## LOC106591053 Microfibril-associated glycoprotein 4-like isoform X1, Salmo salar

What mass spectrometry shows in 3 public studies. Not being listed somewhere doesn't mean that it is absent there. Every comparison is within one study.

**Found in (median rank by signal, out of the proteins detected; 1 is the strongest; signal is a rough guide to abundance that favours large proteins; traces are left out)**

blood serum  no. 160 of 440 (1 study)
blood plasma  no. 250 of 370 (1 study)
telencephalon  no. 4300 of 9700 (1 study)
medulla oblongata  no. 4500 of 9100 (1 study)
pituitary gland  no. 4700 of 9400 (1 study)
optic tectum  no. 5000 of 9400 (1 study)
cerebellum  no. 5300 of 9300 (1 study)